Equus caballus SPARC (SPARC) [A0A3Q2H253]

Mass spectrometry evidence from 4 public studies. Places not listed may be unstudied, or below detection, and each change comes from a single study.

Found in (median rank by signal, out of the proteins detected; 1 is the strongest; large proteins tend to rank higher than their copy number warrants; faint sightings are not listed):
  myofibroblasts	rank 190 of 3200 (1 study)
  articular cartilage	rank 1700 of 3000 (1 study)
  left atrium	rank 1700 of 2500 (1 study)
  superficial digital flexor tendon	rank 2400 of 4600 (1 study)
  common digital extensor tendon	rank 2300 of 3800 (1 study)

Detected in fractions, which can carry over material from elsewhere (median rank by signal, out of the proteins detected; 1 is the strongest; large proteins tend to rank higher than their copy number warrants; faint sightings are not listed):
  co-culture, culture medium	rank 24 of 600 (1 study)
  endometrial mesenchymal stem cells, culture medium	rank 21 of 230 (1 study)
  myofibroblasts, culture medium	rank 51 of 610 (1 study)